**Saccharomyces cerevisiae 25S rRNA (adenine(645)-N(1))-methyltransferase (RRP8)**

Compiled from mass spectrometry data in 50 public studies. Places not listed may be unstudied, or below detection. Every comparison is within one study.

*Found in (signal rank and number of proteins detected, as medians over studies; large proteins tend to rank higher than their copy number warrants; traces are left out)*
* cultured cells: no. 1600 of 3500 (43 studies, middle half 1300 to 1800)

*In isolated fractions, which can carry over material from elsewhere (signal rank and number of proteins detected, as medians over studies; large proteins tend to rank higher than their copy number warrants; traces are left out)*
* cultured cells, pellet fraction (high molecular weight complexes): no. 160 of 830 (1 study)
* cultured cells, chromatin: no. 370 of 4300 (2 studies, 330 to 410)
* cultured cells, ribosomes: no. 360 of 1900 (1 study)
* cultured cells, crude membranes: no. 550 of 3500 (1 study)
* cultured cells, nucleus: no. 600 of 3400 (2 studies)
* cultured cells, 78,000 g pellet: no. 570 of 2800 (1 study)
* cultured cells, insoluble fraction: no. 780 of 3000 (2 studies, 680 to 880)
* cultured cells, 24,000 g pellet: no. 840 of 3400 (1 study)
* cultured cells, soluble fraction: no. 790 of 2700 (1 study)

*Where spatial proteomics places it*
* nucleus: yeast cells

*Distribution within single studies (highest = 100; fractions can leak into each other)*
* fractions of cultured cells: crude membranes 100, ER membranes, Rtn1 immunoisolation 62, carbonate-washed membranes 61, whole 56
* fractions of cultured cells: 78,000 g pellet 100, 24,000 g pellet 75, 12,000 g pellet 58, 1,000 g pellet 57, down to cytosol 22

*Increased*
* 30 min recovery vs YPE growth, wild type, in Saccharomyces cerevisiae cells: 1.5-fold (n=3)
* 2 h recovery vs YPE growth, wild type, in Saccharomyces cerevisiae cells: 2-fold (n=3)

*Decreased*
* tunicamycin (4 h) vs untreated, in wild-type Saccharomyces cerevisiae cells grown in SCD medium: 2.4-fold (n=4)
* tunicamycin (4 h) vs untreated, in rpn4 deletion cells, in wild-type Saccharomyces cerevisiae cells grown in SCD medium: 1.8-fold (n=4)
* 42 °C for 30 min vs 25 °C, in soluble fraction of Saccharomyces cerevisiae cultures: 4.8-fold (n=6)
* 46 °C for 10 min vs 25 °C, in soluble fraction of Saccharomyces cerevisiae cultures: quantified only in 25 °C (n=3)
* 46 °C for 30 min vs 25 °C, in soluble fraction of Saccharomyces cerevisiae cultures: quantified only in 25 °C (n=3)
* nitrogen limitation (C/N 30) vs carbon limitation, in Saccharomyces cerevisiae chemostat cultures at dilution rate 0.2 per hour: 1.6-fold (n=2)
* nitrogen limitation (C/N 50) vs carbon limitation, in Saccharomyces cerevisiae chemostat cultures at dilution rate 0.2 per hour: 1.9-fold (n=2)
* nitrogen limitation (C/N 115) vs carbon limitation, in Saccharomyces cerevisiae chemostat cultures at dilution rate 0.2 per hour: 2.3-fold (n=2)
* ups1Δ vs wild type, in Saccharomyces cerevisiae cells grown in synthetic complete glucose medium: 1.5-fold (n=4)
* Zeocin vs untreated, in wild-type cells, in chromatin fraction of alpha-factor G1-arrested Saccharomyces cerevisiae cells: 1.3-fold (n=3)
* 42 °C for 60 min vs 25 °C, Hsf1-depleted Msn2/4-deleted cells, in Saccharomyces cerevisiae cells: 3.1-fold (n=3)
* 2 ug/ml tunicamycin (3 h) vs untreated, in whole-cell homogenate of Saccharomyces cerevisiae (strain SSY122) cells grown in SCD medium: 1.7-fold (n=3)
* ethanol vs glucose as carbon source, wild type, in Saccharomyces cerevisiae cells: 1.8-fold (n=4)

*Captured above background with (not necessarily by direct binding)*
* eGFP-Atg8 pull-down (Ede1 AIM mutant) vs untagged control, in anti-GFP pull-downs from rapamycin-treated Saccharomyces cerevisiae cells: 2.6-fold (n=4)

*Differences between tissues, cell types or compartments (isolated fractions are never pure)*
* pellet vs supernatant fraction, unstressed, in high-speed sedimentation fractions of cross-linked lysate of Saccharomyces cerevisiae cells expressing Myc-tagged Tpk3: 84-fold higher (n=3)
* Rtn1-isolated ER membranes vs whole cell lysate, in Saccharomyces cerevisiae cells expressing Rtn1 bait grown in SCD complete medium: 1.3-fold lower (n=3)